Title: Gly-Ser

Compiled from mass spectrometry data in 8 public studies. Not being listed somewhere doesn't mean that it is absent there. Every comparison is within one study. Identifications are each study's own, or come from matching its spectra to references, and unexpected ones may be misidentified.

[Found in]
cultured cells (Eggerthella lenta) — 1 study
cultured cells (Fusobacterium nucleatum) — 1 study
jejunum lumen (Homo sapiens) — 1 study
feces (Homo sapiens) — 1 study
intestinal lumen (Homo sapiens) — 1 study
stool (Homo sapiens) — 1 study
A549 cells (Homo sapiens) — 1 study
A549 cells (Homo sapiens with Rickettsia parkeri) — 1 study
cecal contents (Mus musculus) — 1 study
cecal contents (Mus musculus with Eggerthella lenta) — 1 study
large intestine contents (Mus musculus) — 1 study
large intestine contents (Mus musculus with Eggerthella lenta) — 1 study
small intestine contents (Mus musculus) — 1 study
small intestine contents (Mus musculus with Eggerthella lenta) — 1 study
hippocampus (Rattus norvegicus) — 1 study
feces (microbial community with Homo sapiens) — 1 study